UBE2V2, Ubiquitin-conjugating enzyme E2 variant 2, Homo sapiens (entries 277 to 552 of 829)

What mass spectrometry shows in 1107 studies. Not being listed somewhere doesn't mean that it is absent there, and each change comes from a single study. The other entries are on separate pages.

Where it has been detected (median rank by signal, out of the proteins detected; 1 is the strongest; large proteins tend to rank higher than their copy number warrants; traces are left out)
• granulosa cells  no. 1200 of 4600 (3 studies, 430 to 2400)
• intestinal organoid monolayers (Homo sapiens with microbial community)  no. 1400 of 6300 (1 study)
• H9 embryonic stem cells  no. 1200 of 4600 (1 study)
• glomeruli  no. 1100 of 3800 (2 studies, 850 to 1300)
• PC-3 cells  no. 1500 of 7200 (6 studies, 130 to 3400)
• OVSAHO cells  no. 1200 of 5000 (1 study)
• subcutaneous adipose tissue  no. 1100 of 3600 (2 studies)
• iPSC-derived macrophages  no. 1300 of 5300 (3 studies, 1200 to 1800)
• LNCaP AI cells  no. 1500 of 6700 (1 study)
• LM3 cells  no. 1300 of 5300 (1 study)
• circulating osteoprogenitor cells  no. 950 of 2900 (1 study)
• bronchoalveolar lavage fluid  no. 760 of 1800 (1 study)
• CA1 region of hippocampus  no. 1300 of 5300 (1 study)
• OCI cells  no. 960 of 2900 (1 study)
• liver spheroids  no. 1400 of 5900 (1 study)
• dermal fibroblasts  no. 1400 of 5800 (7 studies, 390 to 2300)
• A549-ACE2 cells  no. 1300 of 5400 (2 studies, 730 to 1900)
• CD8+ CAR-T cells  no. 1500 of 6400 (1 study)
• MOLM-13 cells  no. 1600 of 7600 (2 studies, 1400 to 1800)
• CD4+ T cells  no. 1600 of 7700 (3 studies, 810 to 4100)
• brainstem organoids  no. 1000 of 3000 (1 study)
• iPSC-derived retinal pigment epithelium  no. 1600 of 7600 (1 study)
• ascending colon  no. 870 of 2300 (1 study)
• JSQ-3 cells  no. 1000 of 3300 (1 study)
• carotid atherosclerotic plaque  no. 750 of 1600 (1 study)
• differentiated neural progenitor cells  no. 1400 of 5900 (1 study)
• rectal cancer  no. 1200 of 4000 (1 study)
• A549 cells (Homo sapiens with Influenza A virus)  no. 1600 of 7100 (4 studies, 460 to 3200)
• SNU-387 cells  no. 1500 of 6300 (2 studies)
• thoracic aorta  no. 1600 of 6800 (1 study)
• gingival fibroblasts (Homo sapiens with Human alphaherpesvirus 1)  no. 1400 of 5200 (1 study)
• MIA PaCa-2 cells  no. 1400 of 5100 (13 studies, middle half 900 to 2700)
• epidermis of skin equivalent  no. 1200 of 3700 (1 study)
• liver  no. 1300 of 4800 (11 studies, middle half 880 to 2100)
• 22Rv1 cells  no. 1400 of 5100 (8 studies, middle half 1100 to 1800)
• RC-K8 cells  no. 1700 of 7800 (1 study)
• BJ-5ta cells  no. 1600 of 6400 (1 study)
• iPSC-derived microglia  no. 1400 of 4800 (4 studies, 380 to 4400)
• MCF10A cells  no. 1200 of 3400 (9 studies, middle half 940 to 2000)
• A549-ACE2 cells (Homo sapiens with Severe acute respiratory syndrome coronavirus 2)  no. 1500 of 5400 (2 studies, 710 to 2200)
• iPSC-derived cortical neurons  no. 1500 of 5500 (2 studies, 480 to 2500)
• SQ20B cells  no. 1100 of 3200 (1 study)
• SiHa cells  no. 760 of 1400 (1 study)
• choroid plexus organoids  no. 1600 of 6300 (1 study)
• thyroid  no. 910 of 2000 (2 studies, 880 to 930)
• cardiac fibroblasts  no. 1300 of 3900 (1 study)
• KG-1 cells  no. 1600 of 6000 (1 study)
• bronchial epithelial cells  no. 1100 of 2700 (2 studies, 550 to 1600)
• iPSC-derived podocytes  no. 1200 of 3400 (1 study)
• MelJuSo cells  no. 1400 of 5000 (2 studies, 730 to 2100)
• DLD-1 cells  no. 1300 of 4200 (6 studies, 680 to 2100)
• Caco-2 cells  no. 1400 of 4900 (6 studies, 430 to 2400)
• KARPAS-45 cells  no. 1200 of 3400 (1 study)
• NCI-H2030 cells  no. 1600 of 5600 (2 studies, 960 to 2100)
• CD4+CCR6+ T cells  no. 1500 of 5000 (1 study)
• monocyte-derived macrophages  no. 1600 of 5700 (6 studies, 540 to 3500)
• U2OS cells  no. 1600 of 6000 (14 studies, middle half 590 to 2200)
• mature monocyte-derived dendritic cells (Homo sapiens with human herpesvirus 2)  no. 1300 of 3800 (1 study)
• WPMY-1 cells  no. 1200 of 3100 (1 study)
• right atrium  no. 1500 of 5200 (2 studies, 1000 to 2000)
• platelets  no. 1200 of 3300 (4 studies, 640 to 2300)
• aortic endothelial cells  no. 1600 of 6100 (2 studies, 1000 to 2200)
• HepaRG cells  no. 990 of 2200 (2 studies, 810 to 1200)
• heart left ventricle  no. 1600 of 5500 (3 studies, 960 to 2600)
• lung tumor  no. 1600 of 5700 (4 studies, 790 to 2300)
• THP-1 cells (Homo sapiens with Mycobacterium marinum)  no. 1200 of 3100 (1 study)
• C-33 A cells  no. 780 of 1400 (1 study)
• kidney  no. 1500 of 4700 (2 studies, 1300 to 1600)
• monocytes  no. 1200 of 3400 (2 studies, 820 to 1700)
• sensorimotor cortex  no. 1200 of 3200 (1 study)
• SUM159PT cells  no. 1600 of 6000 (4 studies, 300 to 3200)
• H226 cells  no. 1200 of 3100 (1 study)
• epiretinal membrane  no. 730 of 1200 (1 study)
• prostate tumor xenograft  no. 840 of 1500 (1 study)
• P12-ICHIKAWA cells  no. 1300 of 3300 (1 study)
• T-ALL cells  no. 1500 of 4800 (2 studies, 1200 to 1800)
• olfactory neuroepithelial cells  no. 1200 of 2900 (1 study)
• Huh-7 Lunet cells  no. 1100 of 2700 (1 study)
• cerebrospinal fluid  no. 770 of 1200 (4 studies, 220 to 1100)
• thyroid gland  no. 1400 of 4100 (2 studies, 1000 to 1800)
• NUGC cells  no. 1000 of 2200 (1 study)
• small airway  no. 1100 of 2600 (1 study)
• HPB-ALL cells  no. 1300 of 3200 (1 study)
• monocyte-derived mature dendritic cells (Homo sapiens with Human alphaherpesvirus 2)  no. 1400 of 3900 (1 study)
• chronic lymphocytic leukemia cells  no. 1400 of 4000 (2 studies, 780 to 2000)
• OCI-AML2 cells  no. 1600 of 5200 (2 studies, 1000 to 2200)
• Calu-3 cells  no. 1900 of 7400 (2 studies, 1000 to 2800)
• tear fluid  no. 1200 of 3100 (4 studies, 730 to 1400)
• blood platelets  no. 1300 of 3200 (3 studies, 1200 to 1300)
• anus  no. 1100 of 2600 (1 study)
• B cells  no. 1600 of 4900 (2 studies, 83 to 3000)
• tumor interstitial fluid  no. 1100 of 2200 (1 study)
• H1975 cells  no. 1200 of 3000 (1 study)
• colon  no. 1500 of 4400 (6 studies, 770 to 2400)
• trophoblast stem cells  no. 1600 of 5200 (2 studies, 1600 to 1700)
• CCRF-CEM cells  no. 1400 of 3600 (1 study)
• left ventricle myocardium  no. 1200 of 2800 (1 study)
• skin  no. 1400 of 3700 (5 studies, 1000 to 2800)
• iPS cells  no. 1500 of 4300 (3 studies, 1300 to 2300)
• Caki-1 cells  no. 1100 of 2200 (3 studies, 620 to 2300)
• tumor  no. 1800 of 6200 (1 study)
• LOUCY cells  no. 1400 of 3600 (1 study)
• monocyte-derived mature dendritic cells  no. 1400 of 3900 (1 study)
• Kasumi-1 cells  no. 1500 of 4500 (3 studies, 1100 to 2600)
• SUP-T1 cells  no. 1300 of 3100 (1 study)
• C3A cells  no. 1400 of 3400 (1 study)
• ALL-SIL cells  no. 1300 of 3300 (1 study)
• spleen  no. 1300 of 3200 (1 study)
• hepatic progenitor cells  no. 1400 of 3400 (1 study)
• monocyte-derived mature dendritic cells (Homo sapiens with Human alphaherpesvirus 1)  no. 1500 of 3900 (1 study)
• cartilage chondrocytes  no. 1300 of 3100 (1 study)
• A549 cells (Homo sapiens with Severe acute respiratory syndrome coronavirus 2)  no. 1800 of 6000 (2 studies, 1600 to 2100)
• NCI-H1650 cells  no. 1400 of 3300 (1 study)
• keratinocytes  no. 1500 of 4000 (5 studies, 660 to 2800)
• U-87 MG cells  no. 2000 of 7400 (3 studies, 300 to 2600)
• intrahepatic cholangiocarcinoma cell lines  no. 1200 of 2700 (1 study)
• THP-1 macrophages  no. 1600 of 4800 (9 studies, middle half 1500 to 2100)
• MDA-MB-468 cells  no. 1700 of 5400 (4 studies, 830 to 2400)
• pancreatic stellate cells  no. 1200 of 2600 (2 studies, 650 to 1800)
• embryonic stem cells  no. 2000 of 7100 (6 studies, 1200 to 3900)
• brain microvascular endothelial cells  no. 1700 of 5100 (4 studies, 1200 to 2200)
• cortical organoids  no. 1700 of 4800 (5 studies, 300 to 2300)
• middle temporal gyrus  no. 1400 of 3200 (1 study)
• cerebellum  no. 1500 of 3700 (5 studies, 720 to 1800)
• A673 cells  no. 1900 of 5900 (2 studies, 1700 to 2000)
• blood neutrophils  no. 1500 of 3900 (8 studies, middle half 680 to 1800)
• hepatocyte spheroids  no. 1400 of 3400 (2 studies, 730 to 2100)
• RERF-LC-KJ cells  no. 1400 of 3300 (1 study)
• MRC-5 cells (Homo sapiens with Simian adenovirus Y25 with Severe acute respiratory syndrome coronavirus 2)  no. 1900 of 5900 (1 study)
• neuroepithelial stem cells  no. 1400 of 3200 (1 study)
• differentiated neurons  no. 1400 of 3200 (1 study)
• pancreatic duct-like organoids  no. 1800 of 5200 (2 studies, 1500 to 2000)
• premotor cortex  no. 1500 of 3700 (1 study)
• pericytes (Homo sapiens with Severe acute respiratory syndrome coronavirus 2)  no. 2000 of 6500 (1 study)
• Patu-T cells  no. 1300 of 2800 (1 study)
• HT-1080 cells  no. 2000 of 6600 (4 studies, 1400 to 4100)
• SK-N-BE(2) cells (Homo sapiens with Human alphaherpesvirus 3)  no. 1900 of 5600 (1 study)
• OVCAR-3 cells  no. 2300 of 8700 (2 studies, 1300 to 3400)
• PEER cells  no. 1500 of 3400 (1 study)
• left ventricle  no. 1800 of 5000 (5 studies, 1100 to 3600)
• SKOV3-IP1 cells  no. 2000 of 6300 (1 study)
• RD cells  no. 2200 of 7700 (2 studies, 2000 to 2400)
• retina  no. 1600 of 4100 (2 studies, 1100 to 2200)
• hTERT RPE-1 cells  no. 2200 of 7800 (2 studies, 270 to 4200)
• primary hepatocytes  no. 1900 of 5400 (2 studies)
• U1 cells (Homo sapiens with Human immunodeficiency virus 1)  no. 2000 of 6400 (1 study)
• honeycomb cyst airway  no. 1500 of 3500 (1 study)
• intestine  no. 1300 of 2600 (1 study)
• U251 cells  no. 1900 of 5400 (3 studies, 980 to 3000)
• RMG-1 cells  no. 1300 of 2500 (1 study)
• KGN cells  no. 1700 of 4600 (2 studies, 830 to 2600)
• HaCaT cells  no. 2200 of 7100 (4 studies, 1500 to 4700)
• PL-21 cells  no. 1900 of 5700 (1 study)
• UPMM3 cells  no. 1500 of 3200 (1 study)
• oral squamous cell carcinoma tissue  no. 1100 of 1700 (1 study)
• lymphoblastoid cells  no. 1300 of 2700 (1 study)
• hepatocyte-like cells  no. 1500 of 3300 (1 study)
• induced pluripotent stem cells  no. 2200 of 7000 (16 studies, middle half 1500 to 2900)
• oocytes  no. 1100 of 1900 (1 study)
• SK-N-SH cells (Homo sapiens with Japanese encephalitis virus)  no. 1500 of 3200 (1 study)
• nasal mucosa  no. 1600 of 4000 (1 study)
• valve interstitial cells  no. 2300 of 7600 (1 study)
• iPSC-derived cardiomyocyte differentiation culture  no. 1700 of 4400 (1 study)
• MKN cells  no. 1200 of 2200 (1 study)
• HFE cells  no. 1100 of 1700 (1 study)
• MDA-MB-231 cells  no. 1800 of 4800 (30 studies, middle half 1000 to 2400)
• coronary artery smooth muscle cells  no. 1600 of 3600 (2 studies, 1300 to 1900)
• Hep3B2.1-7 cells  no. 2200 of 6600 (1 study)
• A549-ACE2 cells (Homo sapiens with Severe acute respiratory syndrome-related coronavirus)  no. 2000 of 5700 (1 study)
• lung  no. 1800 of 4700 (7 studies, 590 to 3100)
• pericytes (Homo sapiens with Human immunodeficiency virus 1 with Severe acute respiratory syndrome coronavirus 2)  no. 2200 of 6500 (1 study)
• iPSC-derived astrocytes  no. 2200 of 6900 (3 studies, 1700 to 3900)
• kidney tubulointerstitium  no. 2200 of 6800 (1 study)
• memory T cells  no. 2000 of 5500 (1 study)
• SIG-M5 cells  no. 2100 of 5800 (1 study)
• HEL92.1.7 cells  no. 2100 of 5800 (1 study)
• epithelium overlying fibroblastic foci  no. 1400 of 2500 (1 study)
• pancreatic cancer cells  no. 2200 of 6300 (3 studies, 1000 to 2200)
• mesangial cells  no. 2300 of 6800 (1 study)
• SK-N-SH cells (Homo sapiens with West Nile virus)  no. 1500 of 3200 (1 study)
• HaCaT cells (Homo sapiens with Human alphaherpesvirus 1)  no. 2100 of 5800 (1 study)
• mural thrombus  no. 1100 of 1700 (1 study)
• fibroblasts  no. 2100 of 5700 (4 studies, 740 to 5100)
• CD8+ T cell clones  no. 1500 of 2800 (1 study)
• colorectal cancer organoids  no. 2200 of 6300 (2 studies, 1000 to 3300)
• infrarenal aorta  no. 1300 of 2300 (1 study)
• pancreatic neuroendocrine neoplasm  no. 2300 of 7000 (1 study)
• RPTEC/TERT1 cells  no. 1800 of 4000 (1 study)
• SK-N-SH cells  no. 1600 of 3300 (1 study)
• peripheral blood leukocytes  no. 1800 of 4100 (1 study)
• NCI-H23 cells  no. 2100 of 5400 (2 studies, 980 to 3100)
• 293T cells (Homo sapiens with Severe acute respiratory syndrome coronavirus 2)  no. 2400 of 7600 (1 study)
• heart  no. 1700 of 3500 (4 studies, 700 to 1900)
• exocrine pancreas  no. 2100 of 5800 (2 studies, 1600 to 2700)
• MOLT-16 cells  no. 1600 of 3400 (1 study)
• macrophages  no. 1800 of 3900 (1 study)
• LM2 cells  no. 2400 of 7100 (1 study)
• NB1 cells  no. 2600 of 8300 (2 studies, 1100 to 4000)
• SK-HEP-1 cells  no. 1700 of 3600 (1 study)
• WM239A cells  no. 2400 of 7200 (1 study)
• ovarian carcinoma  no. 1900 of 4400 (1 study)
• HepG2 cells  no. 2400 of 7200 (15 studies, middle half 1800 to 3400)
• UPMM2 cells  no. 1600 of 3000 (1 study)
• MCF7 and T47D cells  no. 2500 of 7400 (1 study)
• 293T cells  no. 2500 of 7600 (1 study)
• neural stem cell spheroids  no. 1500 of 2600 (1 study)
• U937 cells  no. 2100 of 5400 (6 studies, 600 to 2700)
• SUIT-2 cells  no. 1400 of 2300 (2 studies, 1300 to 1400)
• gastric cancer cell lines  no. 2500 of 7500 (1 study)
• HMEC-1 cells  no. 1700 of 3300 (1 study)
• KG-1a cells  no. 2300 of 6000 (1 study)
• SNU-423 cells  no. 2400 of 6600 (1 study)
• naive T cells  no. 2200 of 5400 (1 study)
• T24 cells  no. 2600 of 7700 (2 studies, 1600 to 3600)
• umbilical cord blood  no. 1400 of 2200 (1 study)
• iPSC-derived neuronal cells  no. 2600 of 7600 (1 study)
• induced neurons  no. 2400 of 6700 (4 studies, 1400 to 4500)
• LNCaP-abl cells  no. 1300 of 1900 (1 study)
• Mono-Mac-6 cells  no. 2300 of 6000 (1 study)
• HPAC cells  no. 1300 of 2000 (1 study)
• SET-2 cells  no. 2300 of 5900 (1 study)
• GAMG cells  no. 2600 of 7400 (1 study)
• MCF7-TR cells  no. 1700 of 3100 (1 study)
• Calu-3 cells (Homo sapiens with Severe acute respiratory syndrome coronavirus 2)  no. 2600 of 7400 (3 studies, 1000 to 4400)
• pancreatic islets  no. 2300 of 5800 (2 studies, 2200 to 2400)
• myoblasts  no. 1600 of 2700 (2 studies, 1300 to 1900)
• diffuse intrinsic pontine glioma cells  no. 1900 of 3800 (1 study)
• cancer cell lines  no. 2600 of 6900 (2 studies, 1400 to 3700)
• Caco-2 cells (Homo sapiens with Severe acute respiratory syndrome coronavirus 2)  no. 2300 of 5200 (3 studies, 2200 to 2400)
• BT-474 cells  no. 2400 of 6100 (3 studies, 660 to 2800)
• HBEC3-KT cells  no. 2100 of 4600 (1 study)
• brown adipocytes  no. 1700 of 3100 (1 study)
• SW480 and SW620 cells  no. 1900 of 3700 (1 study)
• mature monocyte-derived dendritic cells (Homo sapiens with human herpesvirus 1)  no. 1900 of 3800 (1 study)
• mature monocyte-derived dendritic cells  no. 1900 of 3800 (1 study)
• HSMM-C3 cells  no. 2000 of 4100 (1 study)
• embryoid bodies  no. 2700 of 7200 (1 study)
• cardiac organoids  no. 2600 of 6600 (1 study)
• HFFF-TERT fibroblasts (Homo sapiens with Vaccinia virus)  no. 2600 of 6900 (2 studies, 1700 to 3600)
• JJN-3 cells  no. 2900 of 8400 (1 study)
• skin organoid epidermis  no. 2700 of 7100 (1 study)
• dental pulp stem cells  no. 2100 of 4400 (1 study)
• THP-1 macrophages (Homo sapiens with Vaccinia virus)  no. 2700 of 7200 (1 study)
• sperm  no. 2300 of 5000 (4 studies, 2100 to 2700)
• pancreatic tumor epithelium  no. 1800 of 3200 (1 study)
• foreskin fibroblasts  no. 2200 of 4900 (2 studies, 75 to 4400)
• A-498 cells  no. 2400 of 5300 (2 studies, 1800 to 2900)
• RCC4 cells  no. 2600 of 6300 (1 study)
• bone marrow plasma cells  no. 2300 of 4900 (2 studies, 2100 to 2500)
• HFFF-TERT fibroblasts  no. 2700 of 6900 (2 studies, 1700 to 3600)
• SK-MEL-28 cells  no. 2700 of 7000 (2 studies, 1600 to 3800)
• HEK293T cells (Homo sapiens with Severe acute respiratory syndrome coronavirus 2)  no. 2300 of 5200 (1 study)
• cultured cancer cells  no. 3000 of 8300 (1 study)
• HFF-1 cells  no. 2400 of 5400 (3 studies, 1700 to 2700)
• bone marrow stromal stem cells  no. 2000 of 3700 (1 study)
• patient-derived tumoroids  no. 2700 of 6600 (1 study)
• HUVEC  no. 2900 of 7500 (4 studies, 1200 to 3500)
• OCI-AML5 cells  no. 2500 of 5900 (1 study)
• umbilical vein endothelial cells  no. 2600 of 5900 (3 studies, 1500 to 2800)
• HFFF2 cells (Homo sapiens with Human betaherpesvirus 5)  no. 2800 of 6800 (1 study)
• ovarian clear cell carcinoma cells  no. 2600 of 6100 (1 study)
• glioblastoma cells  no. 2800 of 6800 (4 studies, 1600 to 5300)
• OCI-Ly1 cells  no. 3000 of 7900 (1 study)
• ARPE-19 cells  no. 2700 of 6600 (2 studies, 440 to 5000)
• NALM-6 cells  no. 3000 of 8100 (1 study)
• naive pluripotent stem cells  no. 2200 of 4300 (1 study)
• myoblasts (Homo sapiens with Zika virus)  no. 1900 of 3300 (1 study)
• SaOS-2 cells  no. 2800 of 7000 (1 study)
• TT cells  no. 3100 of 8100 (1 study)
• synovial fibroblasts  no. 2200 of 4100 (2 studies, 1200 to 3200)
• temporal cortex  no. 2500 of 5300 (1 study)
• Panc 10.05 cells  no. 2500 of 5500 (1 study)
• prostate cancer organoids  no. 2900 of 7100 (1 study)
• ACHN cells  no. 2000 of 3400 (1 study)
• H4 cells  no. 2400 of 5100 (1 study)
• HFFF2 cells  no. 2800 of 6700 (1 study)